Whole-cell proteome of the human IGROV1 ovarian cancer cell line (rows 1–470 of 5174)

IGROV1 is a human ovarian cancer cell line that this study grouped with clear cell carcinoma models. The cells were grown in DMEM with fetal bovine serum, non-essential amino acids and vitamins. Lysates made in boiling SDS buffer were digested with trypsin and measured by label-free data-independent acquisition mass spectrometry, within a panel of nine ovarian cancer lines.

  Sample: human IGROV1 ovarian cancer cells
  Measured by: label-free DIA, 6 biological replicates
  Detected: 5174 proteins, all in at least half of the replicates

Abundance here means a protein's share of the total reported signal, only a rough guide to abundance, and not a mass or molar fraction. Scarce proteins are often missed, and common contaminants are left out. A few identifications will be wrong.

{"rank": 1, "gene": "H2AX", "share (%)": 6.7}
{"rank": 2, "gene": "H4C1", "share (%)": 2.7}
{"rank": 3, "gene": "ACTB/ACTG1", "share (%)": 2.2}
{"rank": 4, "gene": "POTEF/ACTB/ACTG1/…", "share (%)": 2.1}
{"rank": 5, "gene": "EEF1A2", "share (%)": 1.5}
{"rank": 6, "gene": "H1-4/H1-3/H1-2", "share (%)": 1.5}
{"rank": 7, "gene": "GAPDH", "share (%)": 0.91}
{"rank": 8, "gene": "HSP90AB1", "share (%)": 0.85}
{"rank": 9, "gene": "PKM", "share (%)": 0.75}
{"rank": 10, "gene": "H2BC12/H2BC12L/H2BC5/…", "share (%)": 0.71}
{"rank": 11, "gene": "HSPA8", "share (%)": 0.69}
{"rank": 12, "gene": "LDHB", "share (%)": 0.65}
{"rank": 13, "gene": "PFN1", "share (%)": 0.65}
{"rank": 14, "gene": "LDHA", "share (%)": 0.62}
{"rank": 15, "gene": "H1-5", "share (%)": 0.59}
{"rank": 16, "gene": "ANXA5", "share (%)": 0.52}
{"rank": 17, "gene": "PPIA", "share (%)": 0.48}
{"rank": 18, "gene": "RPSA", "share (%)": 0.47}
{"rank": 19, "gene": "EEF1A1", "share (%)": 0.46}
{"rank": 20, "gene": "HSPE1", "share (%)": 0.41}
{"rank": 21, "gene": "HNRNPA2B1", "share (%)": 0.38}
{"rank": 22, "gene": "PRDX1", "share (%)": 0.35}
{"rank": 23, "gene": "RPS27A", "share (%)": 0.34}
{"rank": 24, "gene": "PRDX6", "share (%)": 0.33}
{"rank": 25, "gene": "ENO1", "share (%)": 0.33}
{"rank": 26, "gene": "ALDOA", "share (%)": 0.32}
{"rank": 27, "gene": "HNRNPA1", "share (%)": 0.31}
{"rank": 28, "gene": "TUBB4A/TUBB/TUBB4B/…", "share (%)": 0.31}
{"rank": 29, "gene": "GSTP1", "share (%)": 0.29}
{"rank": 30, "gene": "TUBA1C", "share (%)": 0.29}
{"rank": 31, "gene": "HSPB1", "share (%)": 0.29}
{"rank": 32, "gene": "ATP5F1B", "share (%)": 0.28}
{"rank": 33, "gene": "MIF", "share (%)": 0.28}
{"rank": 34, "gene": "YWHAZ", "share (%)": 0.27}
{"rank": 35, "gene": "TUBB", "share (%)": 0.26}
{"rank": 36, "gene": "RAN", "share (%)": 0.25}
{"rank": 37, "gene": "EPPK1", "share (%)": 0.24}
{"rank": 38, "gene": "HSPD1", "share (%)": 0.24}
{"rank": 39, "gene": "FAU", "share (%)": 0.24}
{"rank": 40, "gene": "RPS25", "share (%)": 0.24}
{"rank": 41, "gene": "VIM", "share (%)": 0.22}
{"rank": 42, "gene": "EEF2", "share (%)": 0.22}
{"rank": 43, "gene": "STMN1", "share (%)": 0.22}
{"rank": 44, "gene": "TKT", "share (%)": 0.22}
{"rank": 45, "gene": "H2BC26", "share (%)": 0.21}
{"rank": 46, "gene": "TPI1", "share (%)": 0.21}
{"rank": 47, "gene": "NCL", "share (%)": 0.21}
{"rank": 48, "gene": "PTMA", "share (%)": 0.21}
{"rank": 49, "gene": "HSP90AA1", "share (%)": 0.21}
{"rank": 50, "gene": "HNRNPC", "share (%)": 0.21}
{"rank": 51, "gene": "RPL27A", "share (%)": 0.2}
{"rank": 52, "gene": "ANXA2", "share (%)": 0.2}
{"rank": 53, "gene": "TUBA4A/TUBA1C", "share (%)": 0.2}
{"rank": 54, "gene": "HSPA9", "share (%)": 0.2}
{"rank": 55, "gene": "SRSF3", "share (%)": 0.2}
{"rank": 56, "gene": "RPS18", "share (%)": 0.19}
{"rank": 57, "gene": "RPL26/RPL26L1", "share (%)": 0.19}
{"rank": 58, "gene": "EEF1D", "share (%)": 0.19}
{"rank": 59, "gene": "ATP5F1A", "share (%)": 0.18}
{"rank": 60, "gene": "RPS19", "share (%)": 0.18}
{"rank": 61, "gene": "SLC25A3", "share (%)": 0.18}
{"rank": 62, "gene": "RACK1", "share (%)": 0.18}
{"rank": 63, "gene": "ANXA4", "share (%)": 0.18}
{"rank": 64, "gene": "CFL1", "share (%)": 0.17}
{"rank": 65, "gene": "MDH2", "share (%)": 0.17}
{"rank": 66, "gene": "RPS14", "share (%)": 0.17}
{"rank": 67, "gene": "ACTA1", "share (%)": 0.17}
{"rank": 68, "gene": "TXN", "share (%)": 0.16}
{"rank": 69, "gene": "RPS16", "share (%)": 0.16}
{"rank": 70, "gene": "HSP90B1", "share (%)": 0.16}
{"rank": 71, "gene": "HSPA5", "share (%)": 0.15}
{"rank": 72, "gene": "EEF1B2", "share (%)": 0.15}
{"rank": 73, "gene": "RPS6", "share (%)": 0.15}
{"rank": 74, "gene": "RPS9", "share (%)": 0.14}
{"rank": 75, "gene": "EIF4A1", "share (%)": 0.14}
{"rank": 76, "gene": "EEF1G", "share (%)": 0.14}
{"rank": 77, "gene": "CLIC1", "share (%)": 0.14}
{"rank": 78, "gene": "VPS35", "share (%)": 0.14}
{"rank": 79, "gene": "LMNA", "share (%)": 0.14}
{"rank": 80, "gene": "FLNA", "share (%)": 0.14}
{"rank": 81, "gene": "PDIA3", "share (%)": 0.14}
{"rank": 82, "gene": "RPL13", "share (%)": 0.13}
{"rank": 83, "gene": "CALR", "share (%)": 0.13}
{"rank": 84, "gene": "RPL6", "share (%)": 0.13}
{"rank": 85, "gene": "RPL13A", "share (%)": 0.13}
{"rank": 86, "gene": "HNRNPD", "share (%)": 0.13}
{"rank": 87, "gene": "NME1/NME2", "share (%)": 0.13}
{"rank": 88, "gene": "RPL4", "share (%)": 0.13}
{"rank": 89, "gene": "HNRNPK", "share (%)": 0.13}
{"rank": 90, "gene": "PABPC1", "share (%)": 0.13}
{"rank": 91, "gene": "H2AC20/H2AC18", "share (%)": 0.12}
{"rank": 92, "gene": "PSAT1", "share (%)": 0.12}
{"rank": 93, "gene": "RPS15A", "share (%)": 0.12}
{"rank": 94, "gene": "FBL", "share (%)": 0.12}
{"rank": 95, "gene": "RPS3", "share (%)": 0.12}
{"rank": 96, "gene": "RPL7A", "share (%)": 0.12}
{"rank": 97, "gene": "RPS4X", "share (%)": 0.12}
{"rank": 98, "gene": "STIP1", "share (%)": 0.12}
{"rank": 99, "gene": "RPL7", "share (%)": 0.12}
{"rank": 100, "gene": "AHNAK", "share (%)": 0.12}
{"rank": 101, "gene": "GPI", "share (%)": 0.12}
{"rank": 102, "gene": "VCP", "share (%)": 0.11}
{"rank": 103, "gene": "NPM1", "share (%)": 0.11}
{"rank": 104, "gene": "H1-3", "share (%)": 0.11}
{"rank": 105, "gene": "PRDX5", "share (%)": 0.11}
{"rank": 106, "gene": "TRIM28", "share (%)": 0.11}
{"rank": 107, "gene": "CCT8", "share (%)": 0.11}
{"rank": 108, "gene": "DDX39A/DDX39B", "share (%)": 0.11}
{"rank": 109, "gene": "RPL23", "share (%)": 0.11}
{"rank": 110, "gene": "RPL30", "share (%)": 0.11}
{"rank": 111, "gene": "H3-7", "share (%)": 0.11}
{"rank": 112, "gene": "HNRNPU", "share (%)": 0.11}
{"rank": 113, "gene": "PA2G4", "share (%)": 0.1}
{"rank": 114, "gene": "HNRNPM", "share (%)": 0.1}
{"rank": 115, "gene": "ACSL3", "share (%)": 0.1}
{"rank": 116, "gene": "RPL15", "share (%)": 0.098}
{"rank": 117, "gene": "LGALS1", "share (%)": 0.098}
{"rank": 118, "gene": "PCNA", "share (%)": 0.098}
{"rank": 119, "gene": "PRDX3", "share (%)": 0.098}
{"rank": 120, "gene": "RPS7", "share (%)": 0.097}
{"rank": 121, "gene": "PEBP1", "share (%)": 0.097}
{"rank": 122, "gene": "RPS21", "share (%)": 0.097}
{"rank": 123, "gene": "RPS2", "share (%)": 0.096}
{"rank": 124, "gene": "RPL17", "share (%)": 0.096}
{"rank": 125, "gene": "RPL3", "share (%)": 0.095}
{"rank": 126, "gene": "TMSB4X", "share (%)": 0.095}
{"rank": 127, "gene": "S100A10", "share (%)": 0.094}
{"rank": 128, "gene": "AHCY", "share (%)": 0.094}
{"rank": 129, "gene": "PPIB", "share (%)": 0.094}
{"rank": 130, "gene": "PHB1", "share (%)": 0.092}
{"rank": 131, "gene": "RPLP0", "share (%)": 0.092}
{"rank": 132, "gene": "RPL18", "share (%)": 0.092}
{"rank": 133, "gene": "XRCC5", "share (%)": 0.091}
{"rank": 134, "gene": "HNRNPDL", "share (%)": 0.09}
{"rank": 135, "gene": "PGK1", "share (%)": 0.09}
{"rank": 136, "gene": "PRDX2", "share (%)": 0.09}
{"rank": 137, "gene": "ILF2", "share (%)": 0.089}
{"rank": 138, "gene": "RPL23A", "share (%)": 0.089}
{"rank": 139, "gene": "EIF5A", "share (%)": 0.088}
{"rank": 140, "gene": "ANXA1", "share (%)": 0.088}
{"rank": 141, "gene": "IRGQ", "share (%)": 0.088}
{"rank": 142, "gene": "RBBP4/RBBP7", "share (%)": 0.087}
{"rank": 143, "gene": "RPS3A", "share (%)": 0.086}
{"rank": 144, "gene": "UBA1", "share (%)": 0.085}
{"rank": 145, "gene": "GSR", "share (%)": 0.085}
{"rank": 146, "gene": "PPA1", "share (%)": 0.085}
{"rank": 147, "gene": "LRRC59", "share (%)": 0.085}
{"rank": 148, "gene": "RPS12", "share (%)": 0.084}
{"rank": 149, "gene": "RPL8", "share (%)": 0.084}
{"rank": 150, "gene": "RPS28", "share (%)": 0.084}
{"rank": 151, "gene": "CCT3", "share (%)": 0.084}
{"rank": 152, "gene": "PTGES3", "share (%)": 0.083}
{"rank": 153, "gene": "CLPP", "share (%)": 0.083}
{"rank": 154, "gene": "ST13P5", "share (%)": 0.082}
{"rank": 155, "gene": "RPS13", "share (%)": 0.082}
{"rank": 156, "gene": "DHX9", "share (%)": 0.082}
{"rank": 157, "gene": "APEX1", "share (%)": 0.082}
{"rank": 158, "gene": "LRPPRC", "share (%)": 0.081}
{"rank": 159, "gene": "PDIA4", "share (%)": 0.081}
{"rank": 160, "gene": "ANP32A", "share (%)": 0.08}
{"rank": 161, "gene": "P4HB", "share (%)": 0.08}
{"rank": 162, "gene": "TXNDC12", "share (%)": 0.079}
{"rank": 163, "gene": "MAP4", "share (%)": 0.079}
{"rank": 164, "gene": "PPA2", "share (%)": 0.079}
{"rank": 165, "gene": "MTHFD1", "share (%)": 0.078}
{"rank": 166, "gene": "RPS8", "share (%)": 0.078}
{"rank": 167, "gene": "GANAB", "share (%)": 0.077}
{"rank": 168, "gene": "PCBP1", "share (%)": 0.076}
{"rank": 169, "gene": "SFPQ", "share (%)": 0.076}
{"rank": 170, "gene": "SNRPD3", "share (%)": 0.076}
{"rank": 171, "gene": "MACROH2A1", "share (%)": 0.076}
{"rank": 172, "gene": "PGD", "share (%)": 0.076}
{"rank": 173, "gene": "SRSF7", "share (%)": 0.076}
{"rank": 174, "gene": "RPL19", "share (%)": 0.075}
{"rank": 175, "gene": "CCT6A", "share (%)": 0.074}
{"rank": 176, "gene": "GTF2I", "share (%)": 0.074}
{"rank": 177, "gene": "DDOST", "share (%)": 0.073}
{"rank": 178, "gene": "HADHB", "share (%)": 0.072}
{"rank": 179, "gene": "S100A4", "share (%)": 0.072}
{"rank": 180, "gene": "TAGLN2", "share (%)": 0.072}
{"rank": 181, "gene": "NME2", "share (%)": 0.072}
{"rank": 182, "gene": "RPL27", "share (%)": 0.072}
{"rank": 183, "gene": "RPL9", "share (%)": 0.071}
{"rank": 184, "gene": "CACYBP", "share (%)": 0.071}
{"rank": 185, "gene": "NSD2", "share (%)": 0.071}
{"rank": 186, "gene": "RPS17", "share (%)": 0.07}
{"rank": 187, "gene": "ERP29", "share (%)": 0.07}
{"rank": 188, "gene": "SUB1", "share (%)": 0.069}
{"rank": 189, "gene": "PSME1", "share (%)": 0.068}
{"rank": 190, "gene": "CLTC", "share (%)": 0.068}
{"rank": 191, "gene": "HNRNPH1", "share (%)": 0.068}
{"rank": 192, "gene": "SNU13", "share (%)": 0.068}
{"rank": 193, "gene": "ATP1A1", "share (%)": 0.068}
{"rank": 194, "gene": "PAFAH1B3", "share (%)": 0.067}
{"rank": 195, "gene": "RCC2", "share (%)": 0.067}
{"rank": 196, "gene": "VDAC2", "share (%)": 0.067}
{"rank": 197, "gene": "VAT1", "share (%)": 0.067}
{"rank": 198, "gene": "RPL14", "share (%)": 0.066}
{"rank": 199, "gene": "RPL5", "share (%)": 0.066}
{"rank": 200, "gene": "RPL34", "share (%)": 0.066}
{"rank": 201, "gene": "HDGF", "share (%)": 0.066}
{"rank": 202, "gene": "AP1B1", "share (%)": 0.066}
{"rank": 203, "gene": "DARS1", "share (%)": 0.066}
{"rank": 204, "gene": "VCL", "share (%)": 0.065}
{"rank": 205, "gene": "RPL18A", "share (%)": 0.065}
{"rank": 206, "gene": "XRCC6", "share (%)": 0.065}
{"rank": 207, "gene": "MT-CO2", "share (%)": 0.065}
{"rank": 208, "gene": "CAD", "share (%)": 0.065}
{"rank": 209, "gene": "HNRNPA3", "share (%)": 0.064}
{"rank": 210, "gene": "PDIA6", "share (%)": 0.064}
{"rank": 211, "gene": "ACOT7", "share (%)": 0.064}
{"rank": 212, "gene": "CALU", "share (%)": 0.064}
{"rank": 213, "gene": "RAP1B/RAP1A", "share (%)": 0.064}
{"rank": 214, "gene": "MCM7", "share (%)": 0.064}
{"rank": 215, "gene": "RPL38", "share (%)": 0.064}
{"rank": 216, "gene": "HMGB1", "share (%)": 0.064}
{"rank": 217, "gene": "FABP5", "share (%)": 0.064}
{"rank": 218, "gene": "LASP1", "share (%)": 0.063}
{"rank": 219, "gene": "TFRC", "share (%)": 0.062}
{"rank": 220, "gene": "FKBP1A", "share (%)": 0.062}
{"rank": 221, "gene": "SOD1", "share (%)": 0.061}
{"rank": 222, "gene": "PPP2CB/PPP2CA", "share (%)": 0.061}
{"rank": 223, "gene": "RPL24", "share (%)": 0.061}
{"rank": 224, "gene": "SSRP1", "share (%)": 0.061}
{"rank": 225, "gene": "PHB2", "share (%)": 0.061}
{"rank": 226, "gene": "IDH1", "share (%)": 0.06}
{"rank": 227, "gene": "MDH1", "share (%)": 0.06}
{"rank": 228, "gene": "RPS5", "share (%)": 0.06}
{"rank": 229, "gene": "RPL10", "share (%)": 0.06}
{"rank": 230, "gene": "BANF1", "share (%)": 0.06}
{"rank": 231, "gene": "TIMM23", "share (%)": 0.06}
{"rank": 232, "gene": "RPS11", "share (%)": 0.06}
{"rank": 233, "gene": "RPL11", "share (%)": 0.06}
{"rank": 234, "gene": "TUFM", "share (%)": 0.059}
{"rank": 235, "gene": "MVP", "share (%)": 0.058}
{"rank": 236, "gene": "ARPC4", "share (%)": 0.058}
{"rank": 237, "gene": "SNRPD2", "share (%)": 0.058}
{"rank": 238, "gene": "MMP3", "share (%)": 0.058}
{"rank": 239, "gene": "CCT2", "share (%)": 0.058}
{"rank": 240, "gene": "ERH", "share (%)": 0.057}
{"rank": 241, "gene": "WDR1", "share (%)": 0.057}
{"rank": 242, "gene": "CAPZB", "share (%)": 0.057}
{"rank": 243, "gene": "SLC25A5", "share (%)": 0.057}
{"rank": 244, "gene": "RPL21", "share (%)": 0.056}
{"rank": 245, "gene": "CANX", "share (%)": 0.056}
{"rank": 246, "gene": "SLIRP", "share (%)": 0.056}
{"rank": 247, "gene": "ATP5MG", "share (%)": 0.056}
{"rank": 248, "gene": "RAB11A/RAB11B", "share (%)": 0.056}
{"rank": 249, "gene": "KHSRP", "share (%)": 0.056}
{"rank": 250, "gene": "PSMA6", "share (%)": 0.055}
{"rank": 251, "gene": "RPN1", "share (%)": 0.055}
{"rank": 252, "gene": "PTBP1", "share (%)": 0.055}
{"rank": 253, "gene": "TCP1", "share (%)": 0.055}
{"rank": 254, "gene": "COX4I1", "share (%)": 0.054}
{"rank": 255, "gene": "H2AZ1/H2AZ2", "share (%)": 0.054}
{"rank": 256, "gene": "ACTN4", "share (%)": 0.053}
{"rank": 257, "gene": "LMNB1", "share (%)": 0.053}
{"rank": 258, "gene": "SSR1", "share (%)": 0.053}
{"rank": 259, "gene": "CSE1L", "share (%)": 0.053}
{"rank": 260, "gene": "RPL10A", "share (%)": 0.053}
{"rank": 261, "gene": "CA2", "share (%)": 0.053}
{"rank": 262, "gene": "CALM1/CALM2/CALM3", "share (%)": 0.053}
{"rank": 263, "gene": "GSTO1", "share (%)": 0.053}
{"rank": 264, "gene": "PCBD1", "share (%)": 0.053}
{"rank": 265, "gene": "SRSF1", "share (%)": 0.052}
{"rank": 266, "gene": "PARP1", "share (%)": 0.052}
{"rank": 267, "gene": "CCT4", "share (%)": 0.052}
{"rank": 268, "gene": "RPL31", "share (%)": 0.052}
{"rank": 269, "gene": "NONO", "share (%)": 0.052}
{"rank": 270, "gene": "TNPO1", "share (%)": 0.052}
{"rank": 271, "gene": "PSMA7", "share (%)": 0.052}
{"rank": 272, "gene": "POR", "share (%)": 0.051}
{"rank": 273, "gene": "YBX1", "share (%)": 0.051}
{"rank": 274, "gene": "RPS27/RPS27L", "share (%)": 0.051}
{"rank": 275, "gene": "TXNDC17", "share (%)": 0.051}
{"rank": 276, "gene": "CBX3", "share (%)": 0.051}
{"rank": 277, "gene": "RPS23", "share (%)": 0.051}
{"rank": 278, "gene": "PSMA1", "share (%)": 0.05}
{"rank": 279, "gene": "FEN1", "share (%)": 0.05}
{"rank": 280, "gene": "TXNDC5", "share (%)": 0.05}
{"rank": 281, "gene": "YWHAE", "share (%)": 0.05}
{"rank": 282, "gene": "ACTL6B/ACTL6A", "share (%)": 0.05}
{"rank": 283, "gene": "SBF1", "share (%)": 0.05}
{"rank": 284, "gene": "NAMPT", "share (%)": 0.05}
{"rank": 285, "gene": "PSMA2", "share (%)": 0.05}
{"rank": 286, "gene": "PSMC1", "share (%)": 0.05}
{"rank": 287, "gene": "YWHAG", "share (%)": 0.049}
{"rank": 288, "gene": "SNRNP70", "share (%)": 0.049}
{"rank": 289, "gene": "CS", "share (%)": 0.049}
{"rank": 290, "gene": "SERPINH1", "share (%)": 0.049}
{"rank": 291, "gene": "ILF3", "share (%)": 0.049}
{"rank": 292, "gene": "RPL36", "share (%)": 0.048}
{"rank": 293, "gene": "LSM3", "share (%)": 0.048}
{"rank": 294, "gene": "ANP32B", "share (%)": 0.048}
{"rank": 295, "gene": "SYNCRIP", "share (%)": 0.048}
{"rank": 296, "gene": "PAICS", "share (%)": 0.048}
{"rank": 297, "gene": "CKAP4", "share (%)": 0.048}
{"rank": 298, "gene": "ACLY", "share (%)": 0.048}
{"rank": 299, "gene": "ARHGDIA", "share (%)": 0.047}
{"rank": 300, "gene": "PSMA3", "share (%)": 0.047}
{"rank": 301, "gene": "DDB2", "share (%)": 0.047}
{"rank": 302, "gene": "YWHAQ", "share (%)": 0.047}
{"rank": 303, "gene": "RCC1", "share (%)": 0.047}
{"rank": 304, "gene": "SF3B1", "share (%)": 0.047}
{"rank": 305, "gene": "ETFB", "share (%)": 0.046}
{"rank": 306, "gene": "KPNB1", "share (%)": 0.046}
{"rank": 307, "gene": "DDX17", "share (%)": 0.046}
{"rank": 308, "gene": "NACA", "share (%)": 0.046}
{"rank": 309, "gene": "GDI2", "share (%)": 0.046}
{"rank": 310, "gene": "PRKCSH", "share (%)": 0.046}
{"rank": 311, "gene": "SSB", "share (%)": 0.046}
{"rank": 312, "gene": "UBE2V1", "share (%)": 0.046}
{"rank": 313, "gene": "FLNB", "share (%)": 0.046}
{"rank": 314, "gene": "PPP2R1A", "share (%)": 0.045}
{"rank": 315, "gene": "SRP9", "share (%)": 0.045}
{"rank": 316, "gene": "EZR", "share (%)": 0.045}
{"rank": 317, "gene": "MYL6", "share (%)": 0.045}
{"rank": 318, "gene": "CKB", "share (%)": 0.045}
{"rank": 319, "gene": "RPS26", "share (%)": 0.045}
{"rank": 320, "gene": "CCT5", "share (%)": 0.045}
{"rank": 321, "gene": "PSMC2", "share (%)": 0.045}
{"rank": 322, "gene": "DDX21", "share (%)": 0.045}
{"rank": 323, "gene": "SND1", "share (%)": 0.044}
{"rank": 324, "gene": "EIF2S3", "share (%)": 0.044}
{"rank": 325, "gene": "ANXA3", "share (%)": 0.044}
{"rank": 326, "gene": "HMGB3", "share (%)": 0.044}
{"rank": 327, "gene": "FKBP4", "share (%)": 0.044}
{"rank": 328, "gene": "SERBP1", "share (%)": 0.044}
{"rank": 329, "gene": "SET", "share (%)": 0.044}
{"rank": 330, "gene": "KHDRBS1", "share (%)": 0.043}
{"rank": 331, "gene": "SEPTIN2", "share (%)": 0.043}
{"rank": 332, "gene": "PCBP2", "share (%)": 0.043}
{"rank": 333, "gene": "DPP4", "share (%)": 0.043}
{"rank": 334, "gene": "MYL12B", "share (%)": 0.043}
{"rank": 335, "gene": "RAC2/RAC3/RAC1", "share (%)": 0.043}
{"rank": 336, "gene": "DCDC2", "share (%)": 0.043}
{"rank": 337, "gene": "ESD", "share (%)": 0.043}
{"rank": 338, "gene": "PRKDC", "share (%)": 0.042}
{"rank": 339, "gene": "NOP2", "share (%)": 0.042}
{"rank": 340, "gene": "DEK", "share (%)": 0.042}
{"rank": 341, "gene": "LMNB2", "share (%)": 0.042}
{"rank": 342, "gene": "DDX5", "share (%)": 0.042}
{"rank": 343, "gene": "ST13", "share (%)": 0.042}
{"rank": 344, "gene": "CDK1", "share (%)": 0.042}
{"rank": 345, "gene": "EIF4A3", "share (%)": 0.042}
{"rank": 346, "gene": "PABPC4", "share (%)": 0.041}
{"rank": 347, "gene": "SFN", "share (%)": 0.041}
{"rank": 348, "gene": "RBM4B/RBM4", "share (%)": 0.041}
{"rank": 349, "gene": "PSMA4", "share (%)": 0.041}
{"rank": 350, "gene": "PCBP3/PCBP1/PCBP2", "share (%)": 0.041}
{"rank": 351, "gene": "DECR1", "share (%)": 0.041}
{"rank": 352, "gene": "AK2", "share (%)": 0.041}
{"rank": 353, "gene": "ETF1", "share (%)": 0.041}
{"rank": 354, "gene": "MCM2", "share (%)": 0.041}
{"rank": 355, "gene": "RPLP1", "share (%)": 0.041}
{"rank": 356, "gene": "CTSD", "share (%)": 0.041}
{"rank": 357, "gene": "RANBP1", "share (%)": 0.041}
{"rank": 358, "gene": "CLDN3", "share (%)": 0.04}
{"rank": 359, "gene": "RPL12", "share (%)": 0.04}
{"rank": 360, "gene": "PGAM1", "share (%)": 0.04}
{"rank": 361, "gene": "RABL3", "share (%)": 0.04}
{"rank": 362, "gene": "EWSR1", "share (%)": 0.04}
{"rank": 363, "gene": "IL18", "share (%)": 0.04}
{"rank": 364, "gene": "CUL5", "share (%)": 0.039}
{"rank": 365, "gene": "ATP5PO", "share (%)": 0.039}
{"rank": 366, "gene": "PSMB6", "share (%)": 0.039}
{"rank": 367, "gene": "RPL22", "share (%)": 0.039}
{"rank": 368, "gene": "GLS", "share (%)": 0.039}
{"rank": 369, "gene": "DBN1", "share (%)": 0.039}
{"rank": 370, "gene": "TERF2IP", "share (%)": 0.039}
{"rank": 371, "gene": "SHMT2", "share (%)": 0.039}
{"rank": 372, "gene": "PTBP2", "share (%)": 0.039}
{"rank": 373, "gene": "RALY", "share (%)": 0.039}
{"rank": 374, "gene": "RTN4", "share (%)": 0.039}
{"rank": 375, "gene": "ATIC", "share (%)": 0.039}
{"rank": 376, "gene": "UBE2M", "share (%)": 0.039}
{"rank": 377, "gene": "MCM3", "share (%)": 0.039}
{"rank": 378, "gene": "PHGDH", "share (%)": 0.039}
{"rank": 379, "gene": "API5", "share (%)": 0.038}
{"rank": 380, "gene": "IGF2BP3", "share (%)": 0.038}
{"rank": 381, "gene": "PRMT1", "share (%)": 0.038}
{"rank": 382, "gene": "ATP1B1", "share (%)": 0.038}
{"rank": 383, "gene": "MYOF", "share (%)": 0.038}
{"rank": 384, "gene": "HNRNPUL2", "share (%)": 0.038}
{"rank": 385, "gene": "TPM4", "share (%)": 0.038}
{"rank": 386, "gene": "TCEA1", "share (%)": 0.038}
{"rank": 387, "gene": "G3BP1", "share (%)": 0.038}
{"rank": 388, "gene": "CMPK1", "share (%)": 0.037}
{"rank": 389, "gene": "KARS1", "share (%)": 0.037}
{"rank": 390, "gene": "MYH9", "share (%)": 0.037}
{"rank": 391, "gene": "SARNP", "share (%)": 0.037}
{"rank": 392, "gene": "NASP", "share (%)": 0.037}
{"rank": 393, "gene": "U2AF2", "share (%)": 0.037}
{"rank": 394, "gene": "PSMB1", "share (%)": 0.037}
{"rank": 395, "gene": "SDHB", "share (%)": 0.037}
{"rank": 396, "gene": "CCT7", "share (%)": 0.036}
{"rank": 397, "gene": "SLC35B2", "share (%)": 0.036}
{"rank": 398, "gene": "PFAS", "share (%)": 0.036}
{"rank": 399, "gene": "RPL28", "share (%)": 0.036}
{"rank": 400, "gene": "SEPTIN7", "share (%)": 0.036}
{"rank": 401, "gene": "RPL32", "share (%)": 0.036}
{"rank": 402, "gene": "TRAP1", "share (%)": 0.036}
{"rank": 403, "gene": "CAPN2", "share (%)": 0.036}
{"rank": 404, "gene": "COX5B", "share (%)": 0.036}
{"rank": 405, "gene": "NOSIP", "share (%)": 0.036}
{"rank": 406, "gene": "HEXB", "share (%)": 0.036}
{"rank": 407, "gene": "FASN", "share (%)": 0.036}
{"rank": 408, "gene": "VARS1", "share (%)": 0.036}
{"rank": 409, "gene": "BAG2", "share (%)": 0.036}
{"rank": 410, "gene": "NARS1", "share (%)": 0.036}
{"rank": 411, "gene": "PSMC4", "share (%)": 0.036}
{"rank": 412, "gene": "RABL6", "share (%)": 0.036}
{"rank": 413, "gene": "TMEM109", "share (%)": 0.035}
{"rank": 414, "gene": "STT3A", "share (%)": 0.035}
{"rank": 415, "gene": "ALDH1A1", "share (%)": 0.035}
{"rank": 416, "gene": "PRDX4", "share (%)": 0.035}
{"rank": 417, "gene": "PGRMC1", "share (%)": 0.035}
{"rank": 418, "gene": "GLO1", "share (%)": 0.035}
{"rank": 419, "gene": "PSMB7", "share (%)": 0.035}
{"rank": 420, "gene": "DDX3X", "share (%)": 0.035}
{"rank": 421, "gene": "PFDN2", "share (%)": 0.035}
{"rank": 422, "gene": "SRRM2", "share (%)": 0.035}
{"rank": 423, "gene": "BSG", "share (%)": 0.035}
{"rank": 424, "gene": "FUS", "share (%)": 0.034}
{"rank": 425, "gene": "YWHAB", "share (%)": 0.034}
{"rank": 426, "gene": "PNP", "share (%)": 0.034}
{"rank": 427, "gene": "OLA1", "share (%)": 0.034}
{"rank": 428, "gene": "GLUD1/GLUD2", "share (%)": 0.034}
{"rank": 429, "gene": "RPN2", "share (%)": 0.034}
{"rank": 430, "gene": "PARK7", "share (%)": 0.034}
{"rank": 431, "gene": "GOT2", "share (%)": 0.034}
{"rank": 432, "gene": "CYB5R3", "share (%)": 0.034}
{"rank": 433, "gene": "ACP1", "share (%)": 0.034}
{"rank": 434, "gene": "S100A11", "share (%)": 0.033}
{"rank": 435, "gene": "COPA", "share (%)": 0.033}
{"rank": 436, "gene": "SNX2", "share (%)": 0.033}
{"rank": 437, "gene": "FKBP3", "share (%)": 0.033}
{"rank": 438, "gene": "TUBAL3/TUBA4A/TUBA1C/…", "share (%)": 0.033}
{"rank": 439, "gene": "RBM47", "share (%)": 0.033}
{"rank": 440, "gene": "TUBB4B", "share (%)": 0.033}
{"rank": 441, "gene": "PDLIM1", "share (%)": 0.033}
{"rank": 442, "gene": "UBE2N", "share (%)": 0.033}
{"rank": 443, "gene": "HNRNPL", "share (%)": 0.033}
{"rank": 444, "gene": "LAP3", "share (%)": 0.033}
{"rank": 445, "gene": "HSPA1A/HSPA1B", "share (%)": 0.032}
{"rank": 446, "gene": "BOLA2", "share (%)": 0.032}
{"rank": 447, "gene": "ATP5F1C", "share (%)": 0.032}
{"rank": 448, "gene": "DDB1", "share (%)": 0.032}
{"rank": 449, "gene": "SRM", "share (%)": 0.032}
{"rank": 450, "gene": "CD2AP", "share (%)": 0.032}
{"rank": 451, "gene": "DDX54", "share (%)": 0.032}
{"rank": 452, "gene": "AHSA1", "share (%)": 0.032}
{"rank": 453, "gene": "STOML2", "share (%)": 0.032}
{"rank": 454, "gene": "UBE2I", "share (%)": 0.032}
{"rank": 455, "gene": "DHX15", "share (%)": 0.032}
{"rank": 456, "gene": "EIF4H", "share (%)": 0.032}
{"rank": 457, "gene": "EPRS1", "share (%)": 0.032}
{"rank": 458, "gene": "YWHAH", "share (%)": 0.032}
{"rank": 459, "gene": "MSN", "share (%)": 0.032}
{"rank": 460, "gene": "TPD52L2", "share (%)": 0.032}
{"rank": 461, "gene": "ATP5F1D", "share (%)": 0.031}
{"rank": 462, "gene": "G6PD", "share (%)": 0.031}
{"rank": 463, "gene": "DDAH1", "share (%)": 0.031}
{"rank": 464, "gene": "CSTB", "share (%)": 0.031}
{"rank": 465, "gene": "EPHX1", "share (%)": 0.031}
{"rank": 466, "gene": "MCM5", "share (%)": 0.031}
{"rank": 467, "gene": "VDAC1", "share (%)": 0.031}
{"rank": 468, "gene": "RHOC/RHOA", "share (%)": 0.031}
{"rank": 469, "gene": "CAND1", "share (%)": 0.031}
{"rank": 470, "gene": "RPLP2", "share (%)": 0.031}

Besides histones, actin and glycolytic enzymes, annexin A5, glutathione S-transferase P, HSPB1 and stathmin rank high. Vimentin is present but ranks lower, at about 0.2% of total intensity.